== Plasma bile acids in Dp16 versus wild-type mice on a high-fat diet ==

Dp16 mice model Down syndrome through an extra copy of a segment of mouse chromosome 16 that corresponds to part of human chromosome 21. Male and female Dp16 and wild-type mice ate a high-fat diet (60% of calories from fat) for 8 weeks from 28 days of age. Plasma bile acids were then measured by targeted LC-MS.

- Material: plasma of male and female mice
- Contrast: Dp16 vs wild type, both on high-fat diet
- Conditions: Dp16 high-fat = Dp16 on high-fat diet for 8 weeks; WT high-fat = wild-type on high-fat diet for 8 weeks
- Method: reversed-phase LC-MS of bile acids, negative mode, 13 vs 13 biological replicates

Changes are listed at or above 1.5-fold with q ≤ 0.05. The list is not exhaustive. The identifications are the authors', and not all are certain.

Of 16 compounds tested, 13 were higher and none lower in “Dp16 high-fat” than in “WT high-fat”.

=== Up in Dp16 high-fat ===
Metabolite	Factor	Consistent replicates
Tauromuricholic acid	31-fold	13/13
Taurocholic acid	30-fold	12/13
Tauroursodeoxycholic acid	20-fold	12/13
Taurochenodeoxycholic acid	20-fold	12/13
Muricholic acid	16-fold	12/13
Glycocholic acid	14-fold	12/13
Taurodeoxycholic acid	8.7-fold	13/13
Cholic acid	8.4-fold	10/13
Taurolithocholic acid	7.7-fold	11/13
Ursodeoxycholic acid	5.9-fold	12/13
Deoxycholic acid	5.8-fold	12/13
Lithocholic acid	4.8-fold	11/12
Glycodeoxycholic acid	3.5-fold	10/11

Almost the whole bile acid panel was higher in Dp16 mice. The taurine conjugates of muricholic and cholic acid showed the largest rises, around 30-fold, which points to altered bile acid handling by the liver. Plasma bile acid levels vary widely between animals, and not every Dp16 mouse showed the increase.